## Homo sapiens LRFN3 (Leucine-rich repeat and fibronectin type-III domain-containing protein 3) [Q9BTN0]

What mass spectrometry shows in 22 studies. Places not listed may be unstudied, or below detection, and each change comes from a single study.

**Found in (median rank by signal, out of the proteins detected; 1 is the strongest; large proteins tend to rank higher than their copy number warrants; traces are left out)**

- substantia nigra	rank 3300 of 5200 (1 study)
- temporal cortex	rank 3500 of 5300 (1 study)
- cerebral cortex	rank 3700 of 6100 (2 studies, 3600 to 3900)
- medulloblastoma	rank 4400 of 8200 (1 study)
- medulloblastoma tumor	rank 4400 of 8300 (1 study)
- iPSC-derived neurons	rank 4500 of 7600 (2 studies, 4300 to 4800)
- prefrontal cortex	rank 5000 of 8500 (1 study)
- induced neurons	rank 5100 of 8700 (2 studies, 4900 to 5300)
- iPSC-derived dopaminergic neurons	rank 5700 of 8800 (1 study)
- HEK293 cells	rank 5800 of 8700 (3 studies, 4800 to 5900)

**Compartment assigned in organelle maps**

- plasma membrane	iNeurons

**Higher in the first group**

- 10-week cortical organoids differentiated from human induced pluripotent stem cells vs human induced pluripotent stem cells (UCLiOO017-A-1 line); cortical organoids (IDMA medium) vs undifferentiated iPSCs: quantified only in IDMA organoid (n=3)
- human HEK293T cells; chronic heat stress 39 °C for 1 day vs 37 °C, wild type: 2.1x (n=3)
- human HEK293T cells; chronic heat stress 39 °C for 4 days vs 37 °C, wild type: 2.3x (n=3)
- human Huh7 hepatoma cells; 10 mM FAC vs untreated: 1.6x (n=4)
- human hiPSC-derived Ngn2-induced neurons vs human hiPSCs; Ngn2-induced neurons (18 days) vs hiPSCs: 4.9x (n=2)
- H9 human embryonic stem cells differentiating into induced neurons by NGN2 induction; day 1 vs day 0 of neuronal differentiation: 2.9x (n=2)
- H9 human embryonic stem cells differentiating into induced neurons by NGN2 induction; day 2 vs day 0 of neuronal differentiation: 3.3x (n=2)
- H9 human embryonic stem cells differentiating into induced neurons by NGN2 induction; day 4 vs day 0 of neuronal differentiation: 2.1x (n=2)
- H9 human embryonic stem cells differentiating into induced neurons by NGN2 induction; day 6 vs day 0 of neuronal differentiation: 2.2x (n=2); this study has 3 more such comparisons
- human iPSC-derived cells carrying doxycycline-inducible NGN2, cultured feeder-free; day 7 of neuronal induction vs undifferentiated iPSCs: 4.1x (n=3)
- human iPSC-derived cells carrying doxycycline-inducible NGN2, cultured feeder-free; day 14 of neuronal induction vs undifferentiated iPSCs: 5.4x (n=3)
- human KOLF2.1J iPSCs differentiated into neurons in culture; day 3 of neuronal differentiation vs undifferentiated iPSCs: 6.2x (n=5)
- human KOLF2.1J iPSCs differentiated into neurons in culture; day 7 of neuronal differentiation vs undifferentiated iPSCs: 13x (n=5)
- human KOLF2.1J iPSCs differentiated into neurons in culture; day 10 of neuronal differentiation vs undifferentiated iPSCs: 9.1x (n=5)
- human KOLF2.1J iPSCs differentiated into neurons in culture; day 14 of neuronal differentiation vs undifferentiated iPSCs: 13x (n=5); this study has 2 more such comparisons
- human SU-DHL-6 diffuse large B cell lymphoma cells; DOT1L inhibitor plus EZH2 inhibitor vs DMSO: 1.7x (n=4)

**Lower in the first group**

- human HEK293 wild-type cells; hypoxia (1% O2, 1 week) vs normoxia (21% O2): 2x (n=3)
- human HEK cells with inducible His-tagged SPG7; doxycycline-induced SPG7 E409Q vs uninduced (DMSO): 2x (n=5)

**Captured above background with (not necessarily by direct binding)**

- cell surface of human 293T cells; biotinylated glycoproteins vs non-biotinylated background, parental cells: 120x (n=4)